# yajC, preprotein translocase, YajC subunit in Azotobacter vinelandii

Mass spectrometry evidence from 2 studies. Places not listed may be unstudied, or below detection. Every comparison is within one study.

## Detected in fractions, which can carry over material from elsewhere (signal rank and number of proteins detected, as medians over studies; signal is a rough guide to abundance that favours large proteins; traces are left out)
cultured cells, outer membrane	no. 11 of 430 (1 study)
cultured cells, partially purified extract	no. 65 of 1300 (1 study)
cultured cells, cytoplasm	no. 160 of 750 (1 study)